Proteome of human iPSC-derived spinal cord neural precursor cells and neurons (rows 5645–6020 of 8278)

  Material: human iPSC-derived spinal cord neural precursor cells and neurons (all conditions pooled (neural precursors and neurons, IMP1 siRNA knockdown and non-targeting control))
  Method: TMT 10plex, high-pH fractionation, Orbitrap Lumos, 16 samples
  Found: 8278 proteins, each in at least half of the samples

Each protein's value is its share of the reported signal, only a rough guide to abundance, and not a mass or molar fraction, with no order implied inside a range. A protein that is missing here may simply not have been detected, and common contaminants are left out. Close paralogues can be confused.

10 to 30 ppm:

| symbol | accession | name |
| --- | --- | --- |
| ABCC10 | Q5T3U5 | ATP-binding cassette sub-family C member 10 |
| ACTR5 | Q9H9F9 | Actin-related protein 5 |
| ACVR2B | Q13705 | Activin receptor type-2B |
| ADCY9 | O60503 | Adenylate cyclase type 9 |
| AKAP11 | Q9UKA4 | A-kinase anchor protein 11 |
| ALG3 | Q92685 | Dol-P-Man:Man(5)GlcNAc(2)-PP-Dol alpha-1,3-mannosyltransferase |
| AMOT | Q4VCS5 | Angiomotin |
| ANAPC2 | Q9UJX6 | Anaphase-promoting complex subunit 2 |
| ANAPC4 | Q9UJX5 | Anaphase-promoting complex subunit 4 |
| ANKRD44 | Q8N8A2 | Serine/threonine-protein phosphatase 6 regulatory ankyrin repeat subunit B |
| AP3M2 | P53677 | AP-3 complex subunit mu-2 |
| AP3S2 | P59780 | AP-3 complex subunit sigma-2 |
| ARL4C | P56559 | ADP-ribosylation factor-like protein 4C |
| ASCC1 | Q8N9N2 | Activating signal cointegrator 1 complex subunit 1 |
| ASDURF | L0R819 | ASNSD1 upstream open reading frame protein |
| BANP | Q8N9N5 | Protein BANP |
| BBS1 | Q8NFJ9 | BBSome complex member BBS1 |
| BCAT2 | O15382 | Branched-chain-amino-acid aminotransferase, mitochondrial |
| BCKDK | O14874 | Branched-chain alpha-ketoacid dehydrogenase kinase |
| BCL7C | Q8WUZ0 | B-cell CLL/lymphoma 7 protein family member C |
| BMERB1 | Q96MC5 | bMERB domain-containing protein 1 |
| BMI1 | P35226 | Polycomb complex protein BMI-1 |
| BOD1 | Q96IK1 | Biorientation of chromosomes in cell division protein 1 |
| BORCS7 | Q96B45 | BLOC-1-related complex subunit 7 |
| BRD9 | Q9H8M2 | Bromodomain-containing protein 9 |
| BRI3BP | Q8WY22 | BRI3-binding protein |
| C11orf98 | E9PRG8 | Uncharacterized protein C11orf98 |
| C1D | Q13901 | Nuclear nucleic acid-binding protein C1D |
| C1orf122 | Q6ZSJ8 | Uncharacterized protein C1orf122 |
| C1orf21 | Q9H246 | Uncharacterized protein C1orf21 |
| C6orf89 | Q6UWU4 | Bombesin receptor-activated protein C6orf89 |
| CACUL1 | Q86Y37 | CDK2-associated and cullin domain-containing protein 1 |
| CAPN7 | Q9Y6W3 | Calpain-7 |
| CARMIL1 | Q5VZK9 | F-actin-uncapping protein LRRC16A |
| CCDC97 | Q96F63 | Coiled-coil domain-containing protein 97 |
| CCNY | Q8ND76 | Cyclin-Y |
| CDH4 | P55283 | Cadherin-4 |
| CDH7 | Q9ULB5 | Cadherin-7 |
| CDIP1 | Q9H305 | Cell death-inducing p53-target protein 1 |
| CDR2L | Q86X02 | Cerebellar degeneration-related protein 2-like |
| CELF5 | Q8N6W0 | CUGBP Elav-like family member 5 |
| CEP112 | Q8N8E3 | Centrosomal protein of 112 kDa |
| CHKB | Q9Y259 | Choline/ethanolamine kinase |
| CHN2 | P52757 | Beta-chimaerin |
| CHST14 | Q8NCH0 | Carbohydrate sulfotransferase 14 |
| CIAO3 | Q9H6Q4 | Cytosolic iron-sulfur assembly component 3 |
| CIC | Q96RK0 | Protein capicua homolog |
| CLIP3 | Q96DZ5 | CAP-Gly domain-containing linker protein 3 |
| CLP1 | Q92989 | Polyribonucleotide 5'-hydroxyl-kinase Clp1 |
| CLUAP1 | Q96AJ1 | Clusterin-associated protein 1 |
| CLVS1 | Q8IUQ0 | Clavesin-1 |
| CMC4 | P56277 | Cx9C motif-containing protein 4 |
| CNTN2 | Q02246 | Contactin-2 |
| COMMD1 | Q8N668 | COMM domain-containing protein 1 |
| COP1 | Q8NHY2 | E3 ubiquitin-protein ligase COP1 |
| CPEB4 | Q17RY0 | Cytoplasmic polyadenylation element-binding protein 4 |
| CPLX1 | O14810 | Complexin-1 |
| CTU2 | Q2VPK5 | Cytoplasmic tRNA 2-thiolation protein 2 |
| CUEDC1 | Q9NWM3 | CUE domain-containing protein 1 |
| CUEDC2 | Q9H467 | CUE domain-containing protein 2 |
| DDA1 | Q9BW61 | DET1- and DDB1-associated protein 1 |
| DDHD1 | Q8NEL9 | Phospholipase DDHD1 |
| DDX31 | Q9H8H2 | ATP-dependent DNA helicase DDX31 |
| DERL2 | Q9GZP9 | Derlin-2 |
| DERPC | P0CG12 | Decreased expression in renal and prostate cancer protein |
| DGAT1 | O75907 | Diacylglycerol O-acyltransferase 1 |
| DHRS11 | Q6UWP2 | Dehydrogenase/reductase SDR family member 11 |
| DHX35 | Q9H5Z1 | Probable ATP-dependent RNA helicase DHX35 |
| DLL1 | O00548 | Delta-like protein 1 |
| DNAJB14 | Q8TBM8 | DnaJ homolog subfamily B member 14 |
| DSTYK | Q6XUX3 | Dual serine/threonine and tyrosine protein kinase |
| DZIP3 | Q86Y13 | E3 ubiquitin-protein ligase DZIP3 |
| EFHD1 | Q9BUP0 | EF-hand domain-containing protein D1 |
| EIF4EBP2 | Q13542 | Eukaryotic translation initiation factor 4E-binding protein 2 |
| ELF2 | Q15723 | ETS-related transcription factor Elf-2 |
| ERCC1 | P07992 | DNA excision repair protein ERCC-1 |
| ERCC5 | P28715 | DNA excision repair protein ERCC-5 |
| EXTL2 | Q9UBQ6 | Exostosin-like 2 |
| FAM118B | Q9BPY3 | Protein FAM118B |
| FAM171A1 | Q5VUB5 | Protein FAM171A1 |
| FAM193A | P78312 | Protein FAM193A |
| FAM241B | Q96D05 | Protein FAM241B |
| FBLN1 | P23142 | Fibulin-1 |
| FBXO28 | Q9NVF7 | F-box only protein 28 |
| FBXW8 | Q8N3Y1 | F-box/WD repeat-containing protein 8 |
| FCF1 | Q9Y324 | rRNA-processing protein FCF1 homolog |
| FEM1B | Q9UK73 | Protein fem-1 homolog B |
| FGF13 | Q92913 | Fibroblast growth factor 13 |
| FPGT | O14772 | Fucose-1-phosphate guanylyltransferase |
| FUT11 | Q495W5 | GDP-fucose protein O-fucosyltransferase 4 |
| FXYD7 | P58549 | FXYD domain-containing ion transport regulator 7 |
| FYCO1 | Q9BQS8 | FYVE and coiled-coil domain-containing protein 1 |
| GABPB1 | Q06547 | GA-binding protein subunit beta-1 |
| GALNT16 | Q8N428 | Polypeptide N-acetylgalactosaminyltransferase 16 |
| GALT | P07902 | Galactose-1-phosphate uridylyltransferase |
| GBA2 | Q9HCG7 | Non-lysosomal glucosylceramidase |
| GDPD2 | Q9HCC8 | Glycerophosphoinositol inositolphosphodiesterase GDPD2 |
| GEMIN2 | O14893 | Gem-associated protein 2 |
| GEMIN8 | Q9NWZ8 | Gem-associated protein 8 |
| GLCCI1 | Q86VQ1 | Glucocorticoid-induced transcript 1 protein |
| GMDS | O60547 | GDP-mannose 4,6 dehydratase |
| GMEB2 | Q9UKD1 | Glucocorticoid modulatory element-binding protein 2 |
| GNG10 | P50151 | Guanine nucleotide-binding protein G(I)/G(S)/G(O) subunit gamma-10 |
| GNPTG | Q9UJJ9 | N-acetylglucosamine-1-phosphotransferase subunit gamma |
| GOLPH3L | Q9H4A5 | Golgi phosphoprotein 3-like |
| GPATCH11 | Q8N954 | G patch domain-containing protein 11 |
| GPD1 | P21695 | Glycerol-3-phosphate dehydrogenase [NAD(+)], cytoplasmic |
| GPRC5C | Q9NQ84 | G-protein coupled receptor family C group 5 member C |
| GRIA2 | P42262 | Glutamate receptor 2 |
| GRK6 | P43250 | G protein-coupled receptor kinase 6 |
| GSTZ1 | O43708 | Maleylacetoacetate isomerase |
| GTF2H2 | Q13888 | General transcription factor IIH subunit 2 |
| HAUS1 | Q96CS2 | HAUS augmin-like complex subunit 1 |
| HAUS4 | Q9H6D7 | HAUS augmin-like complex subunit 4 |
| HDAC4 | P56524 | Histone deacetylase 4 |
| HDHD3 | Q9BSH5 | Haloacid dehalogenase-like hydrolase domain-containing protein 3 |
| HEMK2 | Q9Y5N5 | Methyltransferase HEMK2 |
| HMBOX1 | Q6NT76 | Homeobox-containing protein 1 |
| HMG20B | Q9P0W2 | SWI/SNF-related matrix-associated actin-dependent regulator of chromatin subfamily E member 1-related |
| HOXB6 | P17509 | Homeobox protein Hox-B6 |
| HPS6 | Q86YV9 | BLOC-2 complex member HPS6 |
| HRAS | P01112 | GTPase HRas |
| HS1BP3 | Q53T59 | HCLS1-binding protein 3 |
| HS6ST1 | O60243 | Heparan-sulfate 6-O-sulfotransferase 1 |
| HS6ST2 | Q96MM7 | Heparan-sulfate 6-O-sulfotransferase 2 |
| HSF1 | Q00613 | Heat shock factor protein 1 |
| HSPA2 | P54652 | Heat shock-related 70 kDa protein 2 |
| IER3IP1 | Q9Y5U9 | Immediate early response 3-interacting protein 1 |
| IFT22 | Q9H7X7 | Intraflagellar transport protein 22 homolog |
| IFT25 | Q9Y547 | Intraflagellar transport protein 25 homolog |
| IFT80 | Q9P2H3 | Intraflagellar transport protein 80 homolog |
| IL6ST | P40189 | Interleukin-6 receptor subunit beta |
| ING3 | Q9NXR8 | Inhibitor of growth protein 3 |
| IRF3 | Q14653 | Interferon regulatory factor 3 |
| KANSL2 | Q9H9L4 | KAT8 regulatory NSL complex subunit 2 |
| KCNB2 | Q92953 | Potassium voltage-gated channel subfamily B member 2 |
| KCTD5 | Q9NXV2 | BTB/POZ domain-containing protein KCTD5 |
| KIAA2013 | Q8IYS2 | Uncharacterized protein KIAA2013 |
| KIF13B | Q9NQT8 | Kinesin-like protein KIF13B |
| KIF15 | Q9NS87 | Kinesin-like protein KIF15 |
| KLHDC8B | Q8IXV7 | Kelch domain-containing protein 8B |
| LCOR | Q96JN0 | Ligand-dependent corepressor |
| LETMD1 | Q6P1Q0 | LETM1 domain-containing protein 1 |
| LIPE | Q05469 | Hormone-sensitive lipase |
| LRP1B | Q9NZR2 | Low-density lipoprotein receptor-related protein 1B |
| LRRC20 | Q8TCA0 | Leucine-rich repeat-containing protein 20 |
| LRRC49 | Q8IUZ0 | Leucine-rich repeat-containing protein 49 |
| MAFG | O15525 | Transcription factor MafG |
| MAP1LC3A | Q9H492 | Microtubule-associated protein 1 light chain 3 alpha |
| MAP3K4 | Q9Y6R4 | Mitogen-activated protein kinase kinase kinase 4 |
| MAP4K3 | Q8IVH8 | Mitogen-activated protein kinase kinase kinase kinase 3 |
| MAPK12 | P53778 | Mitogen-activated protein kinase 12 |
| MCC | P23508 | Colorectal mutant cancer protein |
| MCUR1 | Q96AQ8 | Mitochondrial calcium uniporter regulator 1 |
| MEIS1 | O00470 | Homeobox protein Meis1 |
| MEX3D | Q86XN8 | RNA-binding protein MEX3D |
| MGAT5 | Q09328 | Alpha-1,6-mannosylglycoprotein 6-beta-N-acetylglucosaminyltransferase A |
| Mgu | P10746 | Uroporphyrinogen-III synthase |
| MIER1 | Q8N108 | Mesoderm induction early response protein 1 |
| MIF4GD | A9UHW6 | MIF4G domain-containing protein |
| MINDY1 | Q8N5J2 | Ubiquitin carboxyl-terminal hydrolase MINDY-1 |
| MLF2 | Q15773 | Myeloid leukemia factor 2 |
| MLLT3 | P42568 | Protein AF-9 |
| MLST8 | Q9BVC4 | Target of rapamycin complex subunit LST8 |
| MOB2 | Q70IA6 | MOB kinase activator 2 |
| MOB3A | Q96BX8 | MOB kinase activator 3A |
| MRPL20 | Q9BYC9 | Large ribosomal subunit protein bL20m |
| MRPL27 | Q9P0M9 | Large ribosomal subunit protein bL27m |
| MRPL4 | Q9BYD3 | Large ribosomal subunit protein uL4m |
| MRPL42 | Q9Y6G3 | Large ribosomal subunit protein mL42 |
| MRPL51 | Q4U2R6 | Large ribosomal subunit protein mL51 |
| MRPL54 | Q6P161 | Large ribosomal subunit protein mL54 |
| MRPS21 | P82921 | Small ribosomal subunit protein bS21m |
| MRS2 | Q9HD23 | Magnesium transporter MRS2 homolog, mitochondrial |
| MSL2 | Q9HCI7 | E3 ubiquitin-protein ligase MSL2 |
| MT-ND4 | P03905 | NADH-ubiquinone oxidoreductase chain 4 |
| MTHFSD | Q2M296 | Methenyltetrahydrofolate synthase domain-containing protein |
| MTRF1L | Q9UGC7 | Peptide chain release factor 1-like, mitochondrial |
| MTUS2 | Q5JR59 | Microtubule-associated tumor suppressor candidate 2 |
| MYL9 | P24844 | Myosin regulatory light polypeptide 9 |
| MZT1 | Q08AG7 | Mitotic-spindle organizing protein 1 |
| MZT2B | Q6NZ67 | Mitotic-spindle organizing protein 2B |
| NADSYN1 | Q6IA69 | Glutamine-dependent NAD(+) synthetase |
| NAP1L5 | Q96NT1 | Nucleosome assembly protein 1-like 5 |
| NARF | Q9UHQ1 | Nuclear prelamin A recognition factor |
| NCOA6 | Q14686 | Nuclear receptor coactivator 6 |
| NDFIP1 | Q9BT67 | NEDD4 family-interacting protein 1 |
| NDRG1 | Q92597 | Protein NDRG1 |
| NDUFC1 | O43677 | NADH dehydrogenase [ubiquinone] 1 subunit C1, mitochondrial |
| NEK4 | P51957 | Serine/threonine-protein kinase Nek4 |
| NEK7 | Q8TDX7 | Serine/threonine-protein kinase Nek7 |
| NGDN | Q8NEJ9 | Neuroguidin |
| NGEF | Q8N5V2 | Ephexin-1 |
| NHEJ1 | Q9H9Q4 | Non-homologous end-joining factor 1 |
| NKAP | Q8N5F7 | NF-kappa-B-activating protein |
| NKX6-1 | P78426 | Homeobox protein Nkx-6.1 |
| NOS1AP | O75052 | Carboxyl-terminal PDZ ligand of neuronal nitric oxide synthase protein |
| NPTX1 | Q15818 | Neuronal pentraxin-1 |
| NR2F2 | P24468 | COUP transcription factor 2 |
| NRBP2 | Q9NSY0 | Nuclear receptor-binding protein 2 |
| NSG1 | P42857 | Neuronal vesicle trafficking-associated protein 1 |
| NSUN6 | Q8TEA1 | tRNA (cytosine(72)-C(5))-methyltransferase NSUN6 |
| NT5DC3 | Q86UY8 | 5'-nucleotidase domain-containing protein 3 |
| NUDT4 | Q9NZJ9 | Diphosphoinositol polyphosphate phosphohydrolase 2 |
| OSTM1 | Q86WC4 | Osteopetrosis-associated transmembrane protein 1 |
| OVCA2 | Q8WZ82 | Esterase OVCA2 |
| P3H4 | Q92791 | Endoplasmic reticulum protein SC65 |
| PALD1 | Q9ULE6 | Paladin |
| PBLD | P30039 | Phenazine biosynthesis-like domain-containing protein |
| PCBD2 | Q9H0N5 | Pterin-4-alpha-carbinolamine dehydratase 2 |
| PDLIM7 | Q9NR12 | PDZ and LIM domain protein 7 |
| PDPN | Q86YL7 | Podoplanin |
| PDZRN4 | Q6ZMN7 | PDZ domain-containing RING finger protein 4 |
| PECR | Q9BY49 | Peroxisomal trans-2-enoyl-CoA reductase |
| PGM5 | Q15124 | Phosphoglucomutase-like protein 5 |
| PGS1 | Q32NB8 | CDP-diacylglycerol--glycerol-3-phosphate 3-phosphatidyltransferase, mitochondrial |
| PHF21B | Q96EK2 | PHD finger protein 21B |
| PICK1 | Q9NRD5 | PRKCA-binding protein |
| PIK3CB | P42338 | Phosphatidylinositol 4,5-bisphosphate 3-kinase catalytic subunit beta isoform |
| PIK3R1 | P27986 | Phosphatidylinositol 3-kinase regulatory subunit alpha |
| PINX1 | Q96BK5 | PIN2/TERF1-interacting telomerase inhibitor 1 |
| PLEKHA7 | Q6IQ23 | Pleckstrin homology domain-containing family A member 7 |
| PLEKHJ1 | Q9NW61 | Pleckstrin homology domain-containing family J member 1 |
| PLEKHO2 | Q8TD55 | Pleckstrin homology domain-containing family O member 2 |
| PLP1 | P60201 | Myelin proteolipid protein |
| PLPPR1 | Q8TBJ4 | Phospholipid phosphatase-related protein type 1 |
| PLXDC2 | Q6UX71 | Plexin domain-containing protein 2 |
| PMM1 | Q92871 | Phosphomannomutase 1 |
| PMS2 | P54278 | Mismatch repair endonuclease PMS2 |
| PNPLA4 | P41247 | Patatin-like phospholipase domain-containing protein 4 |
| POLE3 | Q9NRF9 | DNA polymerase epsilon subunit 3 |
| POLR1G | O15446 | DNA-directed RNA polymerase I subunit RPA34 |
| POLR2F | P61218 | DNA-directed RNA polymerases I, II, and III subunit RPABC2 |
| POLR3D | P05423 | DNA-directed RNA polymerase III subunit RPC4 |
| POLR3E | Q9NVU0 | DNA-directed RNA polymerase III subunit RPC5 |
| POMGNT2 | Q8NAT1 | Protein O-linked-mannose beta-1,4-N-acetylglucosaminyltransferase 2 |
| POMT2 | Q9UKY4 | Protein O-mannosyl-transferase 2 |
| POP4 | O95707 | Ribonuclease P protein subunit p29 |
| POT1 | Q9NUX5 | Protection of telomeres protein 1 |
| POU3F3 | P20264 | POU domain, class 3, transcription factor 3 |
| PPP1R13B | Q96KQ4 | Apoptosis-stimulating of p53 protein 1 |
| PPP1R14B | Q96C90 | Protein phosphatase 1 regulatory subunit 14B |
| PPP2R1B | P30154 | Serine/threonine-protein phosphatase 2A 65 kDa regulatory subunit A beta isoform |
| PRDM8 | Q9NQV8 | PR domain zinc finger protein 8 |
| PRIM1 | P49642 | DNA primase small subunit |
| PRKAB2 | O43741 | 5'-AMP-activated protein kinase subunit beta-2 |
| PRNP | P04156 | Major prion protein |
| PRR3 | P79522 | Proline-rich protein 3 |
| PSMG2 | Q969U7 | Proteasome assembly chaperone 2 |
| PSRC1 | Q6PGN9 | Proline/serine-rich coiled-coil protein 1 |
| PTPN5 | P54829 | Tyrosine-protein phosphatase non-receptor type 5 |
| PVR | P15151 | Poliovirus receptor |
| PXMP2 | Q9NR77 | Peroxisomal membrane protein 2 |
| PXYLP1 | Q8TE99 | 2-phosphoxylose phosphatase 1 |
| PYCR3 | Q53H96 | Pyrroline-5-carboxylate reductase 3 |
| QPCTL | Q9NXS2 | Glutaminyl-peptide cyclotransferase-like protein |
| QTRT2 | Q9H974 | Queuine tRNA-ribosyltransferase accessory subunit 2 |
| RAB11FIP2 | Q7L804 | Rab11 family-interacting protein 2 |
| RAC3 | P60763 | Ras-related C3 botulinum toxin substrate 3 |
| RAD17 | O75943 | Cell cycle checkpoint protein RAD17 |
| RASA2 | Q15283 | Ras GTPase-activating protein 2 |
| RBCK1 | Q9BYM8 | RanBP-type and C3HC4-type zinc finger-containing protein 1 |
| RBL2 | Q08999 | Retinoblastoma-like protein 2 |
| RC3H1 | Q5TC82 | Roquin-1 |
| REPIN1 | Q9BWE0 | DNA-binding protein REPIN1 |
| RFT1 | Q96AA3 | Man(5)GlcNAc(2)-PP-dolichol translocation protein RFT1 |
| RFX1 | P22670 | MHC class II regulatory factor RFX1 |
| RING1 | Q06587 | E3 ubiquitin-protein ligase RING1 |
| RIOK1 | Q9BRS2 | Serine/threonine-protein kinase RIO1 |
| RNASEH2A | O75792 | Ribonuclease H2 subunit A |
| RNF121 | Q9H920 | E3 ubiquitin ligase RNF121 |
| RNF167 | Q9H6Y7 | E3 ubiquitin-protein ligase RNF167 |
| RNF169 | Q8NCN4 | E3 ubiquitin-protein ligase RNF169 |
| RNF181 | Q9P0P0 | E3 ubiquitin-protein ligase RNF181 |
| RNF7 | Q9UBF6 | RING-box protein 2 |
| RNFT2 | Q96EX2 | E3 ubiquitin-protein ligase RNFT2 |
| RNPC3 | Q96LT9 | RNA-binding region-containing protein 3 |
| RP9 | Q8TA86 | Retinitis pigmentosa 9 protein |
| RPGR | Q92834 | X-linked retinitis pigmentosa GTPase regulator |
| RPP25L | Q8N5L8 | Ribonuclease P protein subunit p25-like protein |
| RPS6KA5 | O75582 | Ribosomal protein S6 kinase alpha-5 |
| RUNDC3B | Q96NL0 | RUN domain-containing protein 3B |
| RWDD4 | Q6NW29 | RWD domain-containing protein 4 |
| RXRB | P28702 | Retinoic acid receptor RXR-beta |
| SCN3B | Q9NY72 | Sodium channel regulatory subunit beta-3 |
| SCO2 | O43819 | Protein SCO2 homolog, mitochondrial |
| SDCCAG8 | Q86SQ7 | Serologically defined colon cancer antigen 8 |
| SDF2L1 | Q9HCN8 | Stromal cell-derived factor 2-like protein 1 |
| SECISBP2 | Q96T21 | Selenocysteine insertion sequence-binding protein 2 |
| SEMA3A | Q14563 | Semaphorin-3A |
| SEMA6A | Q9H2E6 | Semaphorin-6A |
| SEMA6D | Q8NFY4 | Semaphorin-6D |
| SENP1 | Q9P0U3 | Sentrin-specific protease 1 |
| SENP6 | Q9GZR1 | Sentrin-specific protease 6 |
| SERPINB1 | P30740 | Leukocyte elastase inhibitor |
| SFXN2 | Q96NB2 | Sideroflexin-2 |
| SHOX | O15266 | Short stature homeobox protein |
| SHPRH | Q149N8 | E3 ubiquitin-protein ligase SHPRH |
| SIGMAR1 | Q99720 | Sigma non-opioid intracellular receptor 1 |
| SLC15A2 | Q16348 | Solute carrier family 15 member 2 |
| SLC17A6 | Q9P2U8 | Vesicular glutamate transporter 2 |
| SLC22A17 | Q8WUG5 | Solute carrier family 22 member 17 |
| SLC25A21 | Q9BQT8 | Mitochondrial 2-oxodicarboxylate carrier |
| SLC2A13 | Q96QE2 | Proton myo-inositol cotransporter |
| SLC30A7 | Q8NEW0 | Zinc transporter 7 |
| SLC35A1 | P78382 | CMP-sialic acid transporter |
| SLC37A4 | O43826 | Glucose-6-phosphate exchanger SLC37A4 |
| SLC6A9 | P48067 | Sodium- and chloride-dependent glycine transporter 1 |
| SMARCD2 | Q92925 | SWI/SNF-related matrix-associated actin-dependent regulator of chromatin subfamily D member 2 |
| SMCR8 | Q8TEV9 | Guanine nucleotide exchange protein SMCR8 |
| SMIM12 | Q96EX1 | Small integral membrane protein 12 |
| SNRPF | P62306 | Small nuclear ribonucleoprotein F |
| SORCS1 | Q8WY21 | VPS10 domain-containing receptor SorCS1 |
| SPATA20 | Q8TB22 | Spermatogenesis-associated protein 20 |
| SPATA33 | Q96N06 | Spermatogenesis-associated protein 33 |
| SPC25 | Q9HBM1 | Kinetochore protein Spc25 |
| SPINDOC | Q9BUA3 | Spindlin interactor and repressor of chromatin-binding protein |
| SPR | P35270 | Sepiapterin reductase |
| SQSTM1 | Q13501 | Sequestosome-1 |
| STARD7 | Q9NQZ5 | StAR-related lipid transfer protein 7, mitochondrial |
| STK10 | O94804 | Serine/threonine-protein kinase 10 |
| STON1 | Q9Y6Q2 | Stonin-1 |
| SVBP | Q8N300 | Small vasohibin-binding protein |
| SVOP | Q8N4V2 | Synaptic vesicle 2-related protein |
| TAB2 | Q9NYJ8 | TGF-beta-activated kinase 1 and MAP3K7-binding protein 2 |
| TAF5L | O75529 | TAF5-like RNA polymerase II p300/CBP-associated factor-associated factor 65 kDa subunit 5L |
| TAP1 | Q03518 | Antigen peptide transporter 1 |
| TBC1D20 | Q96BZ9 | TBC1 domain family member 20 |
| TCEAL1 | Q15170 | Transcription elongation factor A protein-like 1 |
| TCEAL2 | Q9H3H9 | Transcription elongation factor A protein-like 2 |
| TERF1 | P54274 | Telomeric repeat-binding factor 1 |
| THBS2 | P35442 | Thrombospondin-2 |
| TIMM17B | O60830 | Mitochondrial import inner membrane translocase subunit Tim17-B |
| TLE5 | Q08117 | TLE family member 5 |
| TMEM147 | Q9BVK8 | BOS complex subunit TMEM147 |
| TMEM160 | Q9NX00 | Transmembrane protein 160 |
| TOMM40L | Q969M1 | Mitochondrial import receptor subunit TOM40B |
| TOR3A | Q9H497 | Torsin-3A |
| TPH2 | Q8IWU9 | Tryptophan 5-hydroxylase 2 |
| TRAF6 | Q9Y4K3 | TNF receptor-associated factor 6 |
| TRAPPC2B | P0DI82 | Trafficking protein particle complex subunit 2B |
| TRIM56 | Q9BRZ2 | E3 ubiquitin-protein ligase TRIM56 |
| TRIM67 | Q6ZTA4 | Tripartite motif-containing protein 67 |
| TRIM9 | Q9C026 | E3 ubiquitin-protein ligase TRIM9 |
| TRIP6 | Q15654 | Thyroid receptor-interacting protein 6 |
| TRIQK | Q629K1 | Triple QxxK/R motif-containing protein |
| TRMT11 | Q7Z4G4 | tRNA (guanine(10)-N(2))-methyltransferase TRMT11 |
| TRPS1 | Q9UHF7 | Zinc finger transcription factor Trps1 |
| TSC22D4 | Q9Y3Q8 | TSC22 domain family protein 4 |
| TTBK1 | Q5TCY1 | Tau-tubulin kinase 1 |
| TTI2 | Q6NXR4 | TELO2-interacting protein 2 |
| UBN1 | Q9NPG3 | Ubinuclein-1 |
| UBXN2B | Q14CS0 | UBX domain-containing protein 2B |
| UNC13A | Q9UPW8 | Protein unc-13 homolog A |
| UPF3A | Q9H1J1 | Regulator of nonsense transcripts 3A |
| UXT | Q9UBK9 | Protein UXT |
| VKORC1 | Q9BQB6 | Vitamin K epoxide reductase complex subunit 1 |
| VMA22 | Q96NT0 | Vacuolar ATPase assembly protein VMA22 |
| VMP1 | Q96GC9 | Vacuole membrane protein 1 |
| VPS37A | Q8NEZ2 | Vacuolar protein sorting-associated protein 37A |
| VPS9D1 | Q9Y2B5 | VPS9 domain-containing protein 1 |
| WASHC2C | Q9Y4E1 | WASH complex subunit 2C |
| WDR20 | Q8TBZ3 | WD repeat-containing protein 20 |
| WDR83 | Q9BRX9 | WD repeat domain-containing protein 83 |
| WNT4 | P56705 | Protein Wnt-4 |
| ZBED1 | O96006 | E3 SUMO-protein ligase ZBED1 |
| ZBED5 | Q49AG3 | Zinc finger BED domain-containing protein 5 |
| ZDHHC13 | Q8IUH4 | Palmitoyltransferase ZDHHC13 |
| ZFAND1 | Q8TCF1 | AN1-type zinc finger protein 1 |
| ZFYVE21 | Q9BQ24 | Zinc finger FYVE domain-containing protein 21 |
| ZFYVE27 | Q5T4F4 | Protrudin |
| ZNF146 | Q15072 | Zinc finger protein OZF |
| ZNF330 | Q9Y3S2 | Zinc finger protein 330 |
| ZNF627 | Q7L945 | Zinc finger protein 627 |
| ZNF827 | Q17R98 | Zinc finger protein 827 |
| ZRSR2 | Q15696 | U2 small nuclear ribonucleoprotein auxiliary factor 35 kDa subunit-related protein 2 |